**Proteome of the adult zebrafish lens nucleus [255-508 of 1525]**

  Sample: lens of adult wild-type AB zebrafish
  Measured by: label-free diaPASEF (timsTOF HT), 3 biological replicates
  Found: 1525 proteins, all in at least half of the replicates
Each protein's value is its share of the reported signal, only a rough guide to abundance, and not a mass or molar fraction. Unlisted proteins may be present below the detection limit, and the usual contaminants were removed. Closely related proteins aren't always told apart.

  mdh1aa – Malate dehydrogenase [150 ppm]
  rps24 – 40S ribosomal protein S24 [150 ppm]
  wu:fi46h04 – Band 4.1-like protein 2 [150 ppm]
  drg2 – Developmentally-regulated GTP-binding protein 2 [150 ppm]
  cdh2 – Cadherin-2 [140 ppm]
  park7 – Parkinson disease protein 7 homolog [140 ppm]
  rps14 – Small ribosomal subunit protein uS11 [140 ppm]
  eif3hb – Eukaryotic translation initiation factor 3 subunit H-B [140 ppm]
  cnp – 2',3'-cyclic-nucleotide 3'-phosphodiesterase [140 ppm]
  casp7 – Caspase 7, apoptosis-related cysteine peptidase [140 ppm]
  rps11 – Small ribosomal subunit protein uS17 [140 ppm]
  phgdh – D-3-phosphoglycerate dehydrogenase [140 ppm]
  ywhabl – Tyrosine 3-monooxygenase/tryptophan 5-monooxygenase activation protein, beta polypeptide like isoform X1 [140 ppm]
  cpne1 – Copine-1 isoform X1 [140 ppm]
  dynll1 – Dynein light chain [140 ppm]
  slc25a5 – ADP/ATP translocase [140 ppm]
  arpc4 – Actin-related protein 2/3 complex subunit 4 [140 ppm]
  arpc2 – Arp2/3 complex 34 kDa subunit [140 ppm]
  st13 – Hsc70-interacting protein [130 ppm]
  zmp:0000000625 – Cadherin-2-like [130 ppm]
  gss – Glutathione synthetase [130 ppm]
  rpl21 – 60S ribosomal protein L21 [130 ppm]
  eif3k – Eukaryotic translation initiation factor 3 subunit K [130 ppm]
  rpl35a – Large ribosomal subunit protein eL33 [130 ppm]
  rps12 – 40S ribosomal protein S12 [130 ppm]
  fam234a – Family with sequence similarity 234 member A [130 ppm]
  gdpd3a – Glycerophosphodiester phosphodiesterase domain containing 1 like [130 ppm]
  vwa5a – Zgc:92481 [130 ppm]
  zgc:112285 – Uncharacterized protein LOC561476 precursor [130 ppm]
  gstr – glutathione transferase [130 ppm]
  cst14a.2 – Cystatin 14a, tandem duplicate 2 [130 ppm]
  calb1 – Calbindin [130 ppm]
  arf4a – ADP-ribosylation factor [130 ppm]
  tspan33b – Tetraspanin [130 ppm]
  ufd1l – Ubiquitin fusion degradation 1-like [130 ppm]
  xirp1 – Xin actin-binding repeat-containing protein 1 [130 ppm]
  zgc:114188 – Small ribosomal subunit protein eS17 [130 ppm]
  add3a – Adducin 3 (gamma) a [130 ppm]
  sod1 – Superoxide dismutase [Cu-Zn] [120 ppm]
  dync1h1 – Cytoplasmic dynein 1 heavy chain 1 [120 ppm]
  paics – Multifunctional protein ADE2 [120 ppm]
  slc20a1b – Sodium-dependent phosphate transporter 1-B [120 ppm]
  rida – Reactive intermediate imine deaminase A homolog [120 ppm]
  atp1b1a – Sodium/potassium-transporting ATPase subunit beta [120 ppm]
  slmapa – Sarcolemma-associated protein a [120 ppm]
  usp9 – ubiquitinyl hydrolase 1 [120 ppm]
  fkbp1aa – peptidylprolyl isomerase [120 ppm]
  cmtm7 – CKLF-like MARVEL transmembrane domain-containing 7 [120 ppm]
  dap1b – Death-associated protein-like 1 homolog [120 ppm]
  pdlim2 – PDZ and LIM domain protein 2 [120 ppm]
  ephx1 – Epoxide hydrolase [110 ppm]
  rps23 – Small ribosomal subunit protein uS12 [110 ppm]
  rab1aa – Ras-related protein Rab-1A [110 ppm]
  rac3b – Rac family small GTPase 3b [110 ppm]
  rab10 – Ras-related protein Rab-10 [110 ppm]
  naca – Nascent polypeptide-associated complex subunit alpha [110 ppm]
  actr3 – Actin-related protein 3 [110 ppm]
  rhoab – Rho-related GTP-binding protein RhoA-B [110 ppm]
  psma5 – Proteasome subunit alpha type [110 ppm]
  trappc3 – Trafficking protein particle complex subunit [110 ppm]
  prps1a – Ribose-phosphate pyrophosphokinase 1 [110 ppm]
  myh10 – Myosin-10 isoform X1 [110 ppm]
  zgc:85789 – Ester hydrolase C11orf54 homolog [110 ppm]
  eif3l – Eukaryotic translation initiation factor 3 subunit L [110 ppm]
  hsp90ab1 – Heat shock protein HSP 90-beta [110 ppm]
  fbp1a – Fructose-1,6-bisphosphatase 1 [110 ppm]
  col28a1b – Collagen type XXVIII alpha 1 b [110 ppm]
  rplp2l – Large ribosomal subunit protein P2 [110 ppm]
  arpc3 – Actin-related protein 2/3 complex subunit 3 [100 ppm]
  zgc:101858 – Uncharacterized protein LOC449555 [100 ppm]
  kpnb1 – Importin subunit beta-1 [100 ppm]
  rps7 – Small ribosomal subunit protein eS7 [100 ppm]
  vcla – Metavinculin [100 ppm]
  tcp1 – T-complex protein 1 subunit alpha [100 ppm]
  kras – small monomeric GTPase [100 ppm]
  rpl31 – Large ribosomal subunit protein eL31 [100 ppm]
  zgc:171772 – 60S ribosomal protein L37a [100 ppm]
  dpp3 – Dipeptidyl peptidase 3 [99 ppm]
  rtn3 – Reticulon [99 ppm]
  rps26l – 40S ribosomal protein S26 [99 ppm]
  rab14 – Ras-related protein Rab-14 [99 ppm]
  atp1a1a.1 – Sodium/potassium-transporting ATPase subunit alpha [98 ppm]
  mapk1 – Mitogen-activated protein kinase [98 ppm]
  pa2g4a – Novel protein similar to human proliferation-associated 2G4 protein (PA2G4) [98 ppm]
  zgc:162944 – Uncharacterized protein LOC569993 [97 ppm]
  gsna – Gelsolin [97 ppm]
  glo1 – Lactoylglutathione lyase [97 ppm]
  psmb4 – Proteasome subunit beta [97 ppm]
  rpl10a – Large ribosomal subunit protein uL1 [97 ppm]
  pdxp – Pyridoxal (pyridoxine, vitamin B6) phosphatase [96 ppm]
  serbp1a – SERPINE1 mRNA binding protein 1a isoform X1 [96 ppm]
  hexb – Beta-hexosaminidase [95 ppm]
  asl – Argininosuccinate lyase [95 ppm]
  eif2s3 – Eukaryotic translation initiation factor 2 subunit 3 [94 ppm]
  myl1 – Myosin, light chain 1, alkali; skeletal, fast [94 ppm]
  cirbpa – Cold inducible RNA binding protein [94 ppm]
  cnn3a – Calponin [93 ppm]
  ahcy – Adenosylhomocysteinase [93 ppm]
  hmox2b – heme oxygenase (biliverdin-producing) [92 ppm]
  gclc – Glutamate--cysteine ligase [92 ppm]
  p4hb – Protein disulfide-isomerase [92 ppm]
  eif5a – Eukaryotic translation initiation factor 5A-1 [91 ppm]
  ptpa – Serine/threonine-protein phosphatase 2A activator [90 ppm]
  palm1a – Paralemmin-1 [90 ppm]
  hprt1 – Hypoxanthine phosphoribosyltransferase [90 ppm]
  myl6 – Myosin, light chain 6, alkali, smooth muscle and non-muscle [90 ppm]
  rpl26 – Large ribosomal subunit protein uL24 [89 ppm]
  selenoj – Selenoprotein J [89 ppm]
  rpl7 – Large ribosomal subunit protein uL30 [89 ppm]
  ywhae1 – 14-3-3 protein epsilon [88 ppm]
  rtn4a – Reticulon [87 ppm]
  psma2b – Proteasome subunit alpha type [87 ppm]
  zgc:100918 – Ras-related protein rab7-like [87 ppm]
  usp7 – Ubiquitin carboxyl-terminal hydrolase 7 [86 ppm]
  Ctnna2 – Catenin alpha-2 [86 ppm]
  psmb5 – Proteasome subunit beta [86 ppm]
  rps6 – 40S ribosomal protein S6 [86 ppm]
  selenow – Selenoprotein W [85 ppm]
  cavin2b – Caveolae-associated protein 2b [85 ppm]
  tjp1a – Tight junction protein ZO-1 isoform X1 [84 ppm]
  eif4a1b – Eukaryotic initiation factor 4A-I [84 ppm]
  ywhabb – 14-3-3 protein beta/alpha-B [84 ppm]
  capn1a – Calpain 1, (mu/I) large subunit a [83 ppm]
  eif2b1 – Translation initiation factor eIF2B subunit alpha [83 ppm]
  rpl10 – Large ribosomal subunit protein uL16 [83 ppm]
  pdcd4a – Programmed cell death 4a [83 ppm]
  hsp90aa1.2 – Heat shock protein HSP 90-alpha [82 ppm]
  nras – GTPase NRas [82 ppm]
  rab1ab – Ras-related protein Rab-1A [82 ppm]
  eif3ea – Eukaryotic translation initiation factor 3 subunit E-A [82 ppm]
  tubb1 – Tubulin beta chain [82 ppm]
  rpl8 – Large ribosomal subunit protein uL2 [81 ppm]
  actr2b – Actin-related protein 2-B [81 ppm]
  rpl23a – Large ribosomal subunit protein uL23 [80 ppm]
  engase – Cytosolic endo-beta-N-acetylglucosaminidase [80 ppm]
  gsr – Glutathione reductase [80 ppm]
  ube2v2 – Ubiquitin-conjugating enzyme E2 variant 2 [80 ppm]
  eif4bb – Eukaryotic translation initiation factor 4B isoform X1 [79 ppm]
  syncrip – Heterogeneous nuclear ribonucleoprotein Q [79 ppm]
  ube2d1a – E2 ubiquitin-conjugating enzyme [79 ppm]
  cand1 – Cullin-associated NEDD8-dissociated protein 1 [79 ppm]
  psmb3 – Proteasome subunit beta [78 ppm]
  cs – Citrate synthase, mitochondrial [78 ppm]
  spra – Sepiapterin reductase [78 ppm]
  uchl3 – Ubiquitin carboxyl-terminal hydrolase [78 ppm]
  myh9a – Myosin-9 [77 ppm]
  tmem47 – Transmembrane protein 47 [77 ppm]
  ctnnb1 – Catenin beta-1 [77 ppm]
  pfn2b – Profilin [77 ppm]
  rplp2 – Large ribosomal subunit protein P2 [76 ppm]
  pip5kl1 – Phosphatidylinositol 4-phosphate 5-kinase-like protein 1 isoform X1 [76 ppm]
  lancl1 – Glutathione S-transferase LANCL1 [76 ppm]
  ahnak – AHNAK nucleoprotein [76 ppm]
  ank2b – Ankyrin-2 isoform X1 [76 ppm]
  calb2a – Calretinin [75 ppm]
  arpc1a – Actin-related protein 2/3 complex subunit [75 ppm]
  prpsap2 – Phosphoribosyl pyrophosphate synthase-associated protein 2 [75 ppm]
  rpl17 – Large ribosomal subunit protein uL22 [75 ppm]
  gna11b – Guanine nucleotide-binding protein subunit alpha [75 ppm]
  ubxn1 – UBX domain-containing protein 1 [75 ppm]
  uba1 – Ubiquitin-like modifier-activating enzyme 1 [74 ppm]
  rps8 – Small ribosomal subunit protein eS8 [74 ppm]
  cth – Cystathionine gamma-lyase [73 ppm]
  LOC100536182 – E3 ubiquitin/ISG15 ligase TRIM25-like [73 ppm]
  DKEY-238C7.11 – ADP-ribosylation factor [72 ppm]
  rpl38 – Large ribosomal subunit protein eL38 [72 ppm]
  dhrs12 – Dehydrogenase/reductase SDR family member 12 [72 ppm]
  cct6a – T-complex protein 1 subunit zeta [72 ppm]
  ppm1f – Protein phosphatase 1F [72 ppm]
  eif3d – Eukaryotic translation initiation factor 3 subunit D [71 ppm]
  btf3 – Transcription factor BTF3 [71 ppm]
  ppm1bb – Protein phosphatase 1A, magnesium dependent, alpha isoform X1 [71 ppm]
  nsfl1c – NSFL1 cofactor p47 [71 ppm]
  LOC100332851 – Beta-galactosidase-1-like protein 2 isoform X1 [71 ppm]
  xpo7 – Exportin-7 isoform X1 [71 ppm]
  lrrc57 – Leucine-rich repeat-containing protein 57 [70 ppm]
  krt8 – Keratin, type II cytoskeletal 8 [70 ppm]
  eif2s1b – Eukaryotic translation initiation factor 2 subunit 1 [70 ppm]
  cct4 – T-complex protein 1 subunit delta [70 ppm]
  aldoaa – Fructose-bisphosphate aldolase [69 ppm]
  ube2nb – E2 ubiquitin-conjugating enzyme [69 ppm]
  eif3f – Eukaryotic translation initiation factor 3 subunit F [69 ppm]
  eef1da – Elongation factor 1-delta [69 ppm]
  tpmt – Probable thiopurine S-methyltransferase [69 ppm]
  nccrp1 – F-box only protein 50 [68 ppm]
  fbxo2 – F-box only protein 2 [68 ppm]
  rps29 – Small ribosomal subunit protein uS14 [68 ppm]
  psmd2 – 26S proteasome non-ATPase regulatory subunit 2 [67 ppm]
  pdia3 – Protein disulfide-isomerase [67 ppm]
  xpnpep1 – X-prolyl aminopeptidase (aminopeptidase P) 1, soluble [67 ppm]
  blmh – Bleomycin hydrolase [67 ppm]
  atp5f1b – ATP synthase subunit beta [67 ppm]
  psmd6 – 26S proteasome non-ATPase regulatory subunit 6 [67 ppm]
  mapre3b – Microtubule-associated protein RP/EB family member 3 isoform X1 [67 ppm]
  dnpep – Aspartyl aminopeptidase [67 ppm]
  dars1 – Aspartate--tRNA ligase, cytoplasmic [66 ppm]
  add1 – Alpha-adducin isoform X1 [66 ppm]
  ldha – L-lactate dehydrogenase A chain [66 ppm]
  tdrd7b – Tudor domain-containing protein 7B [66 ppm]
  ywhag1 – 14-3-3 protein gamma-1 [65 ppm]
  anxa11b – Annexin [65 ppm]
  enc2 – Kelch-like protein 25 isoform X1 [65 ppm]
  ppp1r7 – Protein phosphatase 1 regulatory subunit 7 [65 ppm]
  ube4b – Ubiquitin conjugation factor E4 B isoform X1 [64 ppm]
  rps9 – Small ribosomal subunit protein uS4 [64 ppm]
  psmd3 – 26S proteasome non-ATPase regulatory subunit 3 [64 ppm]
  rpl28 – Large ribosomal subunit protein eL28 [64 ppm]
  rpl34 – Large ribosomal subunit protein eL34 [62 ppm]
  eif4a3 – Eukaryotic initiation factor 4A-III [62 ppm]
  nploc4 – NPL4 homolog, ubiquitin recognition factor [62 ppm]
  rpl18a – Large ribosomal subunit protein eL20 [62 ppm]
  cct8 – T-complex protein 1 subunit theta [62 ppm]
  psmb6 – Proteasome subunit beta [62 ppm]
  tfg – Protein TFG [62 ppm]
  rpl6 – Large ribosomal subunit protein eL6 [61 ppm]
  aadac – Neutral cholesterol ester hydrolase 1 [61 ppm]
  gdap2 – Ganglioside-induced differentiation-associated protein 2 [61 ppm]
  txnl1 – Thioredoxin-like 1 [61 ppm]
  dync1li1 – Dynein light intermediate chain [60 ppm]
  lgals3b – Galectin [60 ppm]
  lypla2 – palmitoyl-protein hydrolase [60 ppm]
  alad – Delta-aminolevulinic acid dehydratase [60 ppm]
  dnaja2a – DnaJ (Hsp40) homolog, subfamily A, member 2 [60 ppm]
  mdh2 – Malate dehydrogenase [60 ppm]
  vdac2 – Voltage-dependent anion-selective channel protein 2 [60 ppm]
  hspe1 – 10 kDa heat shock protein, mitochondrial isoform 1 [60 ppm]
  serpinb1l3 – Serpin B6 [60 ppm]
  sar1b – small monomeric GTPase [60 ppm]
  atp5fa1 – ATP synthase subunit alpha [59 ppm]
  ccdc124 – Coiled-coil domain-containing protein 124 [59 ppm]
  psmd13 – 26S proteasome non-ATPase regulatory subunit 13 [59 ppm]
  ranbp1 – RAN-binding protein 1 [58 ppm]
  gnpda2 – Glucosamine-6-phosphate isomerase [58 ppm]
  rpl4 – Ribosomal protein L4 [58 ppm]
  psmb1 – Proteasome subunit beta type-1 [57 ppm]
  rpl13 – Large ribosomal subunit protein eL13 [57 ppm]
  ddah1 – N(G),N(G)-dimethylarginine dimethylaminohydrolase 1 [57 ppm]
  rab1ba – Ras-related protein Rab-1A [57 ppm]
  faua – FAU ubiquitin-like and ribosomal protein S30 fusion b [57 ppm]
  hint1 – Adenosine 5'-monophosphoramidase HINT1 [57 ppm]
  gnai1 – Guanine nucleotide-binding protein G(i) subunit alpha-1 [57 ppm]
  cast – Calpastatin [56 ppm]
  psmb2 – Proteasome subunit beta [56 ppm]
  acp1 – Low molecular weight phosphotyrosine protein phosphatase [56 ppm]
  carhsp1 – Calcium-regulated heat-stable protein 1 [56 ppm]
  actr1b – Actin related protein 1, centractin [56 ppm]
  si:dkey-222f2.1 – Keratin, type II cytoskeletal 8 isoform X1 [56 ppm]
  nrd1a – Nardilysin [56 ppm]
  crip1 – Cysteine-rich protein 1 [56 ppm]
  sephs3 – Selenide, water dikinase 3 [55 ppm]
  psmd12 – 26S proteasome non-ATPase regulatory subunit 12 [55 ppm]
  rab5c – small monomeric GTPase [55 ppm]
  rab8a – Ras-related protein Rab-8A [54 ppm]
  dclk2a – non-specific serine/threonine protein kinase [54 ppm]